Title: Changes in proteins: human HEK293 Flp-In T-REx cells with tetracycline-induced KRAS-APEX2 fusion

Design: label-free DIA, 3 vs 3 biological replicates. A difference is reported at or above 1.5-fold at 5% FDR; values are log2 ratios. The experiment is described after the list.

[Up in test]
  TIMP1 – Metalloproteinase inhibitor 1 [+2.8, q=1e-06]
  PLAUR – Urokinase plasminogen activator surface receptor [+2.7, q=0.0001]
  TGFB1 – Transforming growth factor beta-1 proprotein [+2.6, q=2e-07]
  JUNB – Transcription factor JunB [+2.6, q=0.0009]
  UPP1 – Uridine phosphorylase 1 [+2.2, q=0.0002]
  CCN1 – CCN family member 1 [+2.2, q=0.009]
  C11orf96 – Uncharacterized protein C11orf96 [+2.0, q=2e-05]
  ANXA1 – Annexin A1 [+1.6, q=7e-07]
  SERPINB8 – Serpin B8 [+1.5, q=0.0005]
  LCP1 – Plastin-2 [+1.4, q=1e-06]
  CORO1A – Coronin-1A [+1.4, q=1e-06]
  LGALS1 – Galectin-1 [+1.4, q=1e-06]
  SFN – 14-3-3 protein sigma [+1.3, q=1e-06]
  MCL1 – Induced myeloid leukemia cell differentiation protein Mcl-1 [+1.3, q=0.0002]
  MAFG – Transcription factor MafG [+1.2, q=2e-05]
  TNFRSF10D – Tumor necrosis factor receptor superfamily member 10D [+1.2, q=0.0001]
  SH3BGRL3 – SH3 domain-binding glutamic acid-rich-like protein 3 [+1.2, q=2e-06]
  SPRY1 – Protein sprouty homolog 1 [+1.1, q=0.002]
  HNMT – Histamine N-methyltransferase [+1.1, q=0.002]
  PPP1R18 – Phostensin [+1.1, q=2e-05]
  CRABP2 – Cellular retinoic acid-binding protein 2 [+1.1, q=2e-05]
  NEU1 – Sialidase-1 [+1.1, q=2e-05]
  KRAS – GTPase KRas [+1.1, q=4e-06]
  NAB2 – NGFI-A-binding protein 2 [+1.0, q=0.0003]
  DCDC2 – Doublecortin domain-containing protein 2 [+1.0, q=0.003]
  DLGAP4 – Disks large-associated protein 4 [+1.0, q=0.003]
  KRT18 – Keratin, type I cytoskeletal 18 [+1.0, q=5e-06]
  CAPG – Macrophage-capping protein [+1.0, q=0.002]
  RINL – Ras and Rab interactor-like protein [+1.0, q=0.003]
  CD44 – CD44 antigen [+1.0, q=2e-05]
  C5orf34 – Uncharacterized protein C5orf34 [+0.9, q=0.0005]
  SPINT1 – Kunitz-type protease inhibitor 1 [+0.9, q=0.03]
  GPRC5C – G-protein coupled receptor family C group 5 member C [+0.9, q=0.0006]
  JUN – Transcription factor Jun [+0.9, q=7e-06]
  VASP – Vasodilator-stimulated phosphoprotein [+0.9, q=1e-05]
  LIG4 – DNA ligase 4 [+0.9, q=8e-05]
  KIAA1217 – Sickle tail protein homolog [+0.9, q=2e-05]
  SDC4 – Syndecan-4 [+0.9, q=1e-05]
  PARP4 – Protein mono-ADP-ribosyltransferase PARP4 [+0.9, q=0.002]
  HOMER3 – Homer protein homolog 3 [+0.9, q=0.01]
  CENPE – Centromere-associated protein E [+0.9, q=0.002]
  KCTD12/KCTD16 – BTB/POZ domain-containing protein KCTD12 [+0.9, q=1e-05]
  LGALS8 – Galectin-8 [+0.9, q=7e-05]
  F2RL1 – Proteinase-activated receptor 2 [+0.9, q=0.001]
  SMTN – Smoothelin [+0.8, q=6e-05]
  NES – Nestin [+0.8, q=0.002]
  RAB27B/RAB27A – Ras-related protein Rab-27B [+0.8, q=0.002]
  CPEB4 – Cytoplasmic polyadenylation element-binding protein 4 [+0.8, q=0.004]
  RUNX1 – Runt-related transcription factor 1 [+0.8, q=0.0009]
  APOE – Apolipoprotein E [+0.8, q=0.0002]
  PLEKHG2 – Pleckstrin homology domain-containing family G member 2 [+0.8, q=0.002]
  MBOAT1 – Membrane-bound glycerophospholipid O-acyltransferase 1 [+0.8, q=0.003]
  SEPTIN5 – Septin-5 [+0.8, q=0.02]
  DHRS2 – Dehydrogenase/reductase SDR family member 2, mitochondrial [+0.8, q=0.002]
  FAM83G – Protein FAM83G [+0.8, q=0.001]
  SNX11 – Sorting nexin-11 [+0.8, q=0.02]
  SPRY4 – Protein sprouty homolog 4 [+0.7, q=2e-05]
  KRT8 – Keratin, type II cytoskeletal 8 [+0.7, q=2e-05]
  AIFM2 – Ferroptosis suppressor protein 1 [+0.7, q=0.0003]
  CDC6 – Cell division control protein 6 homolog [+0.7, q=0.0006]
  ATP6V0C – V-type proton ATPase 16 kDa proteolipid subunit c [+0.7, q=0.02]
  BRMS1 – Breast cancer metastasis-suppressor 1 [+0.7, q=0.01]
  ARID3B – AT-rich interactive domain-containing protein 3B [+0.7, q=5e-05]
  GPC1 – Glypican-1 [+0.7, q=0.0004]
  RGL2 – Ral guanine nucleotide dissociation stimulator-like 2 [+0.7, q=0.05]
  CLIC1 – Chloride intracellular channel protein 1 [+0.7, q=2e-05]
  STX3 – Syntaxin-3 [+0.7, q=0.001]
  SH3BP1 – SH3 domain-binding protein 1 [+0.7, q=0.0002]
  BCL10 – B-cell lymphoma/leukemia 10 [+0.7, q=2e-05]
  SHROOM1 – Protein Shroom1 [+0.7, q=0.008]
  PHLDB2 – Pleckstrin homology-like domain family B member 2 [+0.7, q=0.01]
  NDRG1 – Protein NDRG1 [+0.7, q=0.0001]
  EPHA2 – Ephrin type-A receptor 2 [+0.7, q=6e-05]
  CCNDBP1 – Cyclin-D1-binding protein 1 [+0.7, q=0.0002]
  KIF2C – Kinesin-like protein KIF2C [+0.7, q=3e-05]
  SYP – Synaptophysin [+0.7, q=0.0005]
  NAB1 – NGFI-A-binding protein 1 [+0.7, q=0.006]
  SVIL – Supervillin [+0.7, q=7e-05]
  NDFIP2 – NEDD4 family-interacting protein 2 [+0.7, q=0.004]
  LYSMD2 – LysM and putative peptidoglycan-binding domain-containing protein 2 [+0.7, q=0.0009]
  PISD – Phosphatidylserine decarboxylase proenzyme, mitochondrial [+0.7, q=0.01]
  ZFYVE1 – Zinc finger FYVE domain-containing protein 1 [+0.6, q=0.04]
  TPT1 – Translationally-controlled tumor protein [+0.6, q=4e-05]
  KPNA2 – Importin subunit alpha-1 [+0.6, q=4e-05]
  ETV3 – ETS translocation variant 3 [+0.6, q=0.005]
  SHCBP1 – SHC SH2 domain-binding protein 1 [+0.6, q=4e-05]
  SQSTM1 – Sequestosome-1 [+0.6, q=4e-05]
  HSPA1A/HSPA1B/HSPA1L – Heat shock 70 kDa protein 1A [+0.6, q=4e-05]
  ANXA3 – Annexin A3 [+0.6, q=4e-05]
  UBXN8 – UBX domain-containing protein 8 [+0.6, q=0.0004]
  EFNB2 – Ephrin-B2 [+0.6, q=0.0002]
  NFKB2 – Nuclear factor NF-kappa-B p100 subunit [+0.6, q=5e-05]
  EID2 – EP300-interacting inhibitor of differentiation 2 [+0.6, q=0.001]
  SLC20A1 – Sodium-dependent phosphate transporter 1 [+0.6, q=0.01]
  ABCB1 – ATP-dependent translocase ABCB1 [+0.6, q=4e-05]
  PLA2G15 – Lysosomal phospholipase A and acyltransferase [+0.6, q=0.002]
  TMEM69 – Transmembrane protein 69 [+0.6, q=0.003]
  KLC3 – Kinesin light chain 3 [+0.6, q=0.001]
  OTUD5 – OTU domain-containing protein 5 [+0.6, q=0.0003]

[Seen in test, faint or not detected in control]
  ACTBL2 – Beta-actin-like protein 2 [3/3 replicates]
  VGF – Neurosecretory protein VGF [3/3 replicates]
  CSPG4 – Chondroitin sulfate proteoglycan 4 [3/3 replicates]

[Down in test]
  CD99 – CD99 antigen [-1.7, q=6e-05]
  CNTN1 – Contactin-1 [-1.6, q=0.0003]
  KBTBD7 – Kelch repeat and BTB domain-containing protein 7 [-1.6, q=0.0003]
  ZNF362 – Zinc finger protein 362 [-1.5, q=0.0007]
  MSRB2 – Methionine-R-sulfoxide reductase B2, mitochondrial [-1.3, q=0.001]
  VCAN – Versican core protein [-1.2, q=5e-06]
  FBLN1 – Fibulin-1 [-1.2, q=0.006]
  CEP112 – Centrosomal protein of 112 kDa [-1.2, q=0.004]
  SMYD2 – N-lysine methyltransferase SMYD2 [-1.2, q=0.007]
  LOX – Protein-lysine 6-oxidase [-1.2, q=0.001]
  SKI – Ski oncogene [-1.1, q=7e-05]
  CYP2U1 – Cytochrome P450 2U1 [-1.1, q=0.02]
  NRCAM – Neuronal cell adhesion molecule [-1.1, q=7e-05]
  FBN2 – Fibrillin-2 [-1.1, q=1e-05]
  PCDH9 – Protocadherin-9 [-1.1, q=0.003]
  MT2A/MT1E/MT1G/… – Metallothionein-2 [-1.1, q=0.01]
  HOXA13 – Homeobox protein Hox-A13 [-1.1, q=6e-05]
  WNT5A/WNT5B – Protein Wnt-5a [-1.0, q=0.0007]
  KDM4C – Lysine-specific demethylase 4C [-1.0, q=0.01]
  NTHL1 – Endonuclease III-like protein 1 [-1.0, q=2e-05]
  SMOC1 – SPARC-related modular calcium-binding protein 1 [-1.0, q=0.001]
  RTL8A – Retrotransposon Gag-like protein 8A [-1.0, q=0.02]
  ZNF629 – Zinc finger protein 629 [-1.0, q=0.006]
  PARP16 – Protein mono-ADP-ribosyltransferase PARP16 [-0.9, q=0.03]
  MAP2K6 – Dual specificity mitogen-activated protein kinase kinase 6 [-0.9, q=1e-05]
  PDCD4 – Programmed cell death protein 4 [-0.9, q=1e-05]
  SIVA1 – Apoptosis regulatory protein Siva [-0.9, q=0.0004]
  SLC6A9 – Sodium- and chloride-dependent glycine transporter 1 [-0.9, q=0.003]
  HOXA11 – Homeobox protein Hox-A11 [-0.9, q=0.0009]
  F8A1 – 40-kDa huntingtin-associated protein [-0.9, q=0.003]
  Mgu – Uroporphyrinogen-III synthase [-0.9, q=0.004]
  TRIAP1 – TP53-regulated inhibitor of apoptosis 1 [-0.8, q=0.01]
  PLEKHA7 – Pleckstrin homology domain-containing family A member 7 [-0.8, q=0.003]
  SIX5 – Homeobox protein SIX5 [-0.8, q=0.004]
  DIP2C – Disco-interacting protein 2 homolog C [-0.8, q=0.009]
  SDC1 – Syndecan-1 [-0.8, q=0.0003]
  SUV39H1 – Histone-lysine N-methyltransferase SUV39H1 [-0.8, q=0.04]
  MARVELD1 – MARVEL domain-containing protein 1 [-0.8, q=0.002]
  FMN2 – Formin-2 [-0.8, q=0.003]
  SLC38A10 – Solute carrier family 38 member 10 [-0.8, q=0.03]
  RCHY1 – RING finger and CHY zinc finger domain-containing protein 1 [-0.8, q=0.01]
  NFIX – Nuclear factor 1 X-type [-0.8, q=0.005]
  RNF31 – E3 ubiquitin-protein ligase RNF31 [-0.8, q=0.006]
  CNTNAP1 – Contactin-associated protein 1 [-0.8, q=0.01]
  MCEE – Methylmalonyl-CoA epimerase, mitochondrial [-0.8, q=0.008]
  GCHFR – GTP cyclohydrolase 1 feedback regulatory protein [-0.8, q=0.003]
  POU3F2 – POU domain, class 3, transcription factor 2 [-0.8, q=0.0001]
  SAMD11 – Sterile alpha motif domain-containing protein 11 [-0.8, q=0.007]
  LRP1 – Prolow-density lipoprotein receptor-related protein 1 [-0.8, q=0.004]
  ZKSCAN1 – Zinc finger protein with KRAB and SCAN domains 1 [-0.7, q=0.003]
  SELENBP1 – Methanethiol oxidase [-0.7, q=2e-05]
  MLLT10 – Protein AF-10 [-0.7, q=0.007]
  EGFL7 – Epidermal growth factor-like protein 7 [-0.7, q=0.002]
  SLC1A3 – Excitatory amino acid transporter 1 [-0.7, q=9e-05]
  EPHA5/EPHA7/EPHA6 – Ephrin type-A receptor 5 [-0.7, q=0.0003]
  CDCA7L – Cell division cycle-associated 7-like protein [-0.7, q=0.0003]
  ZNF239 – Zinc finger protein 239 [-0.7, q=0.02]
  MTFMT – Methionyl-tRNA formyltransferase, mitochondrial [-0.7, q=0.04]
  CDKN1B – Cyclin-dependent kinase inhibitor 1B [-0.7, q=0.02]
  ZNF227 – Zinc finger protein 227 [-0.7, q=0.005]
  CMC4 – Cx9C motif-containing protein 4 [-0.7, q=0.007]
  GPC3 – Glypican-3 [-0.7, q=0.006]
  DMD – Dystrophin [-0.7, q=0.007]
  EDARADD – Ectodysplasin-A receptor-associated adapter protein [-0.7, q=0.002]
  ADARB1 – Double-stranded RNA-specific editase 1 [-0.7, q=0.005]
  CYP4X1 – Cytochrome P450 4X1 [-0.7, q=6e-05]
  AMOT – Angiomotin [-0.7, q=7e-05]
  RBCK1 – RanBP-type and C3HC4-type zinc finger-containing protein 1 [-0.7, q=0.003]
  NFXL1 – NF-X1-type zinc finger protein NFXL1 [-0.7, q=0.01]
  TSTD1 – Thiosulfate:glutathione sulfurtransferase [-0.7, q=0.008]
  PMS2 – Mismatch repair endonuclease PMS2 [-0.7, q=0.007]
  MOXD1 – DBH-like monooxygenase protein 1 [-0.7, q=0.0003]
  CSRP2 – Cysteine and glycine-rich protein 2 [-0.7, q=3e-05]
  HOXA9 – Homeobox protein Hox-A9 [-0.7, q=0.02]
  COL14A1 – Collagen alpha-1(XIV) chain [-0.7, q=3e-05]
  NID2 – Nidogen-2 [-0.7, q=0.0003]
  SIRT3 – NAD-dependent protein deacetylase sirtuin-3, mitochondrial [-0.7, q=0.003]
  LAMA5 – Laminin subunit alpha-5 [-0.7, q=0.0003]
  NPTX1 – Neuronal pentraxin-1 [-0.7, q=0.02]
  FAM98C – Protein FAM98C [-0.7, q=0.002]
  TP73 – Tumor protein p73 [-0.7, q=0.02]
  ITFG1 – T-cell immunomodulatory protein [-0.7, q=0.006]
  ZNF503 – Zinc finger protein 503 [-0.6, q=0.001]
  MARF1 – Meiosis regulator and mRNA stability factor 1 [-0.6, q=0.04]
  PCYT2 – Ethanolamine-phosphate cytidylyltransferase [-0.6, q=0.0003]
  NT5DC2 – 5'-nucleotidase domain-containing protein 2 [-0.6, q=4e-05]
  THAP11 – THAP domain-containing protein 11 [-0.6, q=0.002]
  JUND – Transcription factor JunD [-0.6, q=0.02]
  POLR1H – DNA-directed RNA polymerase I subunit RPA12 [-0.6, q=0.007]
  PITX2 – Pituitary homeobox 2 [-0.6, q=0.004]
  ABAT – 4-aminobutyrate aminotransferase, mitochondrial [-0.6, q=0.0002]
  LAMA1 – Laminin subunit alpha-1 [-0.6, q=0.03]
  TMT1A – Thiol S-methyltransferase TMT1A [-0.6, q=0.0001]
  ZNF768 – Zinc finger protein 768 [-0.6, q=0.005]
  DIPK1B – Divergent protein kinase domain 1B [-0.6, q=0.02]
  METTL26 – Methyltransferase-like 26 [-0.6, q=0.0007]
  UQCC3 – Ubiquinol-cytochrome-c reductase complex assembly factor 3 [-0.6, q=0.0004]
  ACOT1 – Acyl-coenzyme A thioesterase 1 [-0.6, q=6e-05]
  LSS – Lanosterol synthase [-0.6, q=6e-05]
  TFCP2L1 – Transcription factor CP2-like protein 1 [-0.6, q=0.007]
  P4HTM – Transmembrane prolyl 4-hydroxylase [-0.6, q=0.004]

The comparison: KRAS G13D vs wild-type KRAS expression. KRAS G13D is a common oncogenic mutation that impairs GTP hydrolysis, leaving KRAS more often in its active, GTP-bound form. Isogenic HEK293 Flp-In T-REx lines expressing a tetracycline-inducible KRAS-APEX2 fusion, either G13D or wild type, were induced and serum-starved, then their whole-cell proteomes were compared.

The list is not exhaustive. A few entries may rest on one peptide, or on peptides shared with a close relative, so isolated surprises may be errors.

RAS-ERK-responsive proteins dominate the increases, including TIMP1, PLAUR, TGFB1, JUNB, CCN1, SPRY1 and the anti-apoptotic MCL1. Neural and matrix proteins such as CNTN1, NRCAM, VCAN, LOX and FBN2 decrease. KRAS itself is about twofold higher in the G13D line, so some changes may reflect greater KRAS dose rather than the mutation alone.